# Proteome of untreated human PNT1A prostate epithelial cells [1-203 of 5302]

PNT1A is a line of normal human prostate epithelial cells immortalized with SV40 large T antigen. It serves here as a non-cancerous comparison to prostate cancer lines. Whole-cell proteins were digested with trypsin and analysed by label-free LC-MS.

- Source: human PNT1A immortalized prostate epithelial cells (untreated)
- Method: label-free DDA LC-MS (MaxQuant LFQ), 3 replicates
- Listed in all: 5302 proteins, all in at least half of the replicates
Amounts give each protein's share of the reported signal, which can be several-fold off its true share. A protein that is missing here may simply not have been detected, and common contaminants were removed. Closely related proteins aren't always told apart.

Actin, cytoplasmic 2 (ACTG1): 3.3%; Histone H4 (H4C1): 2.4%; Glyceraldehyde-3-phosphate dehydrogenase (GAPDH): 1.7%; Histone H2B type 1-M (H2BC14/H2BC15/H2BC9/…): 1.4%; Myosin-9 (MYH9): 1.4%; Keratin, type II cytoskeletal 8 (KRT8): 1.3%; Annexin A2 (ANXA2/ANXA2P2): 1.3%; Histone H2A type 1-J (H2AC14/H2AC12/H2AC18/…): 1.3%; Keratin, type I cytoskeletal 18 (KRT18): 1.2%; Neuroblast differentiation-associated protein AHNAK (AHNAK): 1.2%; Pyruvate kinase PKM (PKM): 1%; Elongation factor 1-alpha 1 (EEF1A1/EEF1A1P5): 0.99%; Heat shock protein HSP 90-alpha (HSP90AA1): 0.99%; Histone H3.2 (H3C15/H3-4/H3-3A/…): 0.98%; Tubulin alpha-1B chain (TUBA1B): 0.94%; Histone H1.2 (H1-2): 0.83%; Tubulin beta-4B chain (TUBB4B): 0.81%; Vimentin (VIM): 0.75%; Heat shock cognate 71 kDa protein (HSPA8): 0.68%; Filamin-A (FLNA): 0.65%.
Alpha-enolase (ENO1): 0.57%; Ubiquitin-ribosomal protein eS31 fusion protein (RPS27A/UBA52/UBB/…): 0.51%; Plectin (PLEC): 0.51%; Elongation factor 2 (EEF2): 0.5%; 14-3-3 protein epsilon (YWHAE): 0.5%; Peptidyl-prolyl cis-trans isomerase A (PPIA): 0.47%; 60 kDa heat shock protein, mitochondrial (HSPD1): 0.46%; Nucleolin (NCL): 0.46%; Fructose-bisphosphate aldolase A (ALDOA): 0.42%; Prelamin-A/C (LMNA): 0.4%; Exportin-2 (CSE1L): 0.39%; Endoplasmin (HSP90B1): 0.37%; DNA-dependent protein kinase catalytic subunit (PRKDC): 0.37%; Endoplasmic reticulum chaperone BiP (HSPA5): 0.37%; Triosephosphate isomerase (TPI1): 0.35%; Nucleophosmin (NPM1): 0.34%; Moesin (MSN): 0.32%; NAD(P)H dehydrogenase [quinone] 1 (NQO1): 0.32%; Glutathione S-transferase P (GSTP1): 0.32%; Alpha-actinin-1 (ACTN1): 0.32%.
Heat shock protein HSP 90-beta (HSP90AB1): 0.31%; Heterogeneous nuclear ribonucleoproteins A2/B1 (HNRNPA2B1): 0.31%; Peroxiredoxin-1 (PRDX1): 0.3%; Neutral alpha-glucosidase AB (GANAB): 0.3%; Protein disulfide-isomerase A3 (PDIA3): 0.29%; Histone H1.5 (H1-5): 0.29%; Stress-70 protein, mitochondrial (HSPA9): 0.29%; Protein disulfide-isomerase (P4HB): 0.29%; Tubulin beta chain (TUBB): 0.29%; Annexin A5 (ANXA5): 0.29%; Clathrin heavy chain 1 (CLTC): 0.28%; Tropomyosin alpha-4 chain (TPM4): 0.28%; Spectrin alpha chain, non-erythrocytic 1 (SPTAN1): 0.28%; Calreticulin (CALR): 0.27%; Filamin-B (FLNB): 0.27%; Alpha-actinin-4 (ACTN4): 0.26%; Transgelin-2 (TAGLN2): 0.26%; Lamin-B1 (LMNB1): 0.26%; Keratin, type II cytoskeletal 7 (KRT7): 0.25%; Profilin-1 (PFN1): 0.25%.
Phosphoglycerate kinase 1 (PGK1): 0.25%; Cytoplasmic dynein 1 heavy chain 1 (DYNC1H1): 0.25%; Heterogeneous nuclear ribonucleoprotein U (HNRNPU): 0.25%; Actin, alpha cardiac muscle 1 (ACTC1/ACTA1): 0.25%; Eukaryotic initiation factor 4A-I (EIF4A1): 0.24%; Heterogeneous nuclear ribonucleoproteins C1/C2 (HNRNPC/HNRNPCL1/HNRNPCL2): 0.24%; Ras GTPase-activating-like protein IQGAP1 (IQGAP1): 0.24%; Heterogeneous nuclear ribonucleoprotein K (HNRNPK): 0.24%; Poly [ADP-ribose] polymerase 1 (PARP1): 0.24%; L-lactate dehydrogenase A chain (LDHA): 0.23%; 14-3-3 protein zeta/delta (YWHAZ): 0.23%; High mobility group protein B1 (HMGB1): 0.23%; Serpin H1 (SERPINH1): 0.23%; High mobility group protein B2 (HMGB2): 0.22%; Elongation factor 1-gamma (EEF1G): 0.21%; Thioredoxin (TXN): 0.21%; Transketolase (TKT): 0.21%; ATP synthase F(1) complex subunit beta, mitochondrial (ATP5F1B): 0.2%; Fatty acid synthase (FASN): 0.2%; Spectrin beta chain, non-erythrocytic 1 (SPTBN1): 0.19%.
Cofilin-1 (CFL1): 0.19%; L-lactate dehydrogenase B chain (LDHB): 0.19%; Calnexin (CANX): 0.19%; Large ribosomal subunit protein uL30 (RPL7): 0.18%; Annexin A6 (ANXA6): 0.18%; Nucleoside diphosphate kinase B (NME2): 0.18%; Y-box-binding protein 1 (YBX1): 0.17%; ATP-dependent RNA helicase A (DHX9): 0.17%; Glucose-6-phosphate 1-dehydrogenase (G6PD): 0.17%; Heat shock 70 kDa protein 1B (HSPA1B/HSPA1A): 0.17%; Heterogeneous nuclear ribonucleoprotein A1 (HNRNPA1/HNRNPA1L2/HNRNPA1L3): 0.17%; Stomatin (STOM): 0.17%; Myosin light polypeptide 6 (MYL6): 0.17%; ATP synthase F(1) complex subunit alpha, mitochondrial (ATP5F1A): 0.17%; Protein SET (SET): 0.17%; Proteasome activator complex subunit 1 (PSME1): 0.16%; Large ribosomal subunit protein eL6 (RPL6): 0.16%; Dihydropyrimidinase-related protein 3 (DPYSL3): 0.16%; Phosphoglycerate mutase 1 (PGAM1): 0.16%; X-ray repair cross-complementing protein 6 (XRCC6): 0.16%.
ADP/ATP translocase 3 (SLC25A6): 0.16%; Peroxiredoxin-6 (PRDX6): 0.15%; Elongation factor Tu, mitochondrial (TUFM): 0.15%; Heterogeneous nuclear ribonucleoprotein A3 (HNRNPA3): 0.15%; Glucose-6-phosphate isomerase (GPI): 0.15%; 10 kDa heat shock protein, mitochondrial (HSPE1): 0.15%; Stress-induced-phosphoprotein 1 (STIP1): 0.15%; Splicing factor, proline- and glutamine-rich (SFPQ): 0.15%; Probable ATP-dependent RNA helicase DDX17 (DDX17): 0.15%; DNA replication licensing factor MCM7 (MCM7): 0.15%; Small ribosomal subunit protein eS4, X isoform (RPS4X): 0.14%; Importin subunit beta-1 (KPNB1): 0.14%; Leucine-rich PPR motif-containing protein, mitochondrial (LRPPRC): 0.14%; Histone H2B type 2-E (H2BC21/H2BC3/H2BC17/…): 0.14%; Superoxide dismutase [Mn], mitochondrial (SOD2): 0.14%; RNA-binding protein FUS (FUS): 0.14%; Heterogeneous nuclear ribonucleoprotein M (HNRNPM): 0.13%; Nuclear mitotic apparatus protein 1 (NUMA1): 0.13%; Elongation factor 1-delta (EEF1D): 0.13%; Polyadenylate-binding protein 1 (PABPC1): 0.13%.
Protein disulfide-isomerase A4 (PDIA4): 0.13%; Large ribosomal subunit protein uL4 (RPL4): 0.13%; T-complex protein 1 subunit theta (CCT8): 0.13%; Aldo-keto reductase family 1 member B1 (AKR1B1): 0.13%; Malate dehydrogenase, mitochondrial (MDH2): 0.13%; ATP-citrate synthase (ACLY): 0.13%; Heat shock 70 kDa protein 6 (HSPA6/HSPA7): 0.12%; 14-3-3 protein beta/alpha (YWHAB): 0.12%; Heterogeneous nuclear ribonucleoprotein D0 (HNRNPD): 0.12%; GTP-binding nuclear protein Ran (RAN): 0.12%; Ubiquitin-like modifier-activating enzyme 1 (UBA1): 0.12%; HLA class I histocompatibility antigen, A alpha chain (HLA-A): 0.12%; Matrin-3 (MATR3): 0.12%; Calumenin (CALU): 0.12%; Heterogeneous nuclear ribonucleoprotein L (HNRNPL): 0.12%; Small ribosomal subunit protein uS2 (RPSA): 0.12%; Puromycin-sensitive aminopeptidase (NPEPPS): 0.12%; Spliceosome RNA helicase DDX39B (DDX39B): 0.12%; Peroxiredoxin-2 (PRDX2): 0.12%; DNA replication licensing factor MCM6 (MCM6): 0.12%.
Small ribosomal subunit protein uS4 (RPS9): 0.12%; DNA replication licensing factor MCM5 (MCM5): 0.12%; DNA replication licensing factor MCM3 (MCM3): 0.12%; Small ribosomal subunit protein uS3 (RPS3): 0.12%; Prohibitin-2 (PHB2): 0.12%; T-complex protein 1 subunit beta (CCT2): 0.12%; Heat shock 70 kDa protein 4 (HSPA4): 0.11%; Serine/threonine-protein phosphatase 2A 65 kDa regulatory subunit A alpha isoform (PPP2R1A): 0.11%; Nicotinamide phosphoribosyltransferase (NAMPT): 0.11%; Brain acid soluble protein 1 (BASP1): 0.11%; Myosin regulatory light chain 12A (MYL12A/MYL12B): 0.11%; DNA replication licensing factor MCM4 (MCM4): 0.11%; Annexin A1 (ANXA1): 0.11%; Large ribosomal subunit protein eL8 (RPL7A): 0.11%; Histone H2A.V (H2AZ2/H2AZ1): 0.11%; Talin-1 (TLN1): 0.11%; Histone H3-7 (H3-7): 0.11%; Heat shock protein beta-1 (HSPB1): 0.11%; Large ribosomal subunit protein eL13 (RPL13): 0.11%; Lamin-B2 (LMNB2): 0.11%.
T-complex protein 1 subunit gamma (CCT3): 0.11%; Proliferating cell nuclear antigen (PCNA): 0.11%; Peptidyl-prolyl cis-trans isomerase B (PPIB): 0.11%; Dolichyl-diphosphooligosaccharide--protein glycosyltransferase subunit 1 (RPN1): 0.11%; Heterogeneous nuclear ribonucleoprotein H (HNRNPH1): 0.1%; Eukaryotic translation initiation factor 5A-1 (EIF5A/EIF5AL1): 0.1%; Cullin-associated NEDD8-dissociated protein 1 (CAND1): 0.1%; Vinculin (VCL): 0.1%; Tropomyosin alpha-3 chain (TPM3): 0.1%; C-1-tetrahydrofolate synthase, cytoplasmic (MTHFD1): 0.1%; Transcription intermediary factor 1-beta (TRIM28): 0.1%; Cytoskeleton-associated protein 4 (CKAP4): 0.1%; Small ribosomal subunit protein uS13 (RPS18): 0.099%; Adenosylhomocysteinase (AHCY): 0.099%; Filamin-C (FLNC): 0.099%; Small ribosomal subunit protein uS9 (RPS16): 0.098%; Thioredoxin reductase 1, cytoplasmic (TXNRD1): 0.098%; U5 small nuclear ribonucleoprotein 200 kDa helicase (SNRNP200): 0.098%; WD repeat-containing protein 1 (WDR1): 0.097%; Amino acid transporter heavy chain SLC3A2 (SLC3A2): 0.096%.
Pre-mRNA-processing-splicing factor 8 (PRPF8): 0.095%; Sodium/potassium-transporting ATPase subunit alpha-1 (ATP1A1): 0.095%; Heterogeneous nuclear ribonucleoprotein Q (SYNCRIP): 0.095%; Small ribosomal subunit protein uS5 (RPS2): 0.094%; Tubulin beta-6 chain (TUBB6): 0.094%; Hypoxia up-regulated protein 1 (HYOU1): 0.093%; Nuclear autoantigenic sperm protein (NASP): 0.093%; Ubiquitin carboxyl-terminal hydrolase isozyme L1 (UCHL1): 0.093%; Interleukin enhancer-binding factor 3 (ILF3): 0.092%; Polypyrimidine tract-binding protein 1 (PTBP1): 0.092%; DNA replication licensing factor MCM2 (MCM2): 0.092%; T-complex protein 1 subunit zeta (CCT6A): 0.092%; T-complex protein 1 subunit alpha (TCP1): 0.092%; Annexin A3 (ANXA3): 0.091%; Myristoylated alanine-rich C-kinase substrate (MARCKS): 0.091%; Staphylococcal nuclease domain-containing protein 1 (SND1): 0.089%; Vigilin (HDLBP): 0.089%; Serine hydroxymethyltransferase, mitochondrial (SHMT2): 0.089%; X-ray repair cross-complementing protein 5 (XRCC5): 0.088%; Splicing factor 3B subunit 1 (SF3B1): 0.088%.
T-complex protein 1 subunit delta (CCT4): 0.087%; Large ribosomal subunit protein uL10 (RPLP0/RPLP0P6): 0.087%; Small ribosomal subunit protein uS15 (RPS13): 0.087%.

Simple-epithelium keratins 8 and 18 rank near the top alongside actin, non-muscle myosin-9 and annexin A2. The detoxifying enzymes NQO1 and glutathione S-transferase P are also abundant.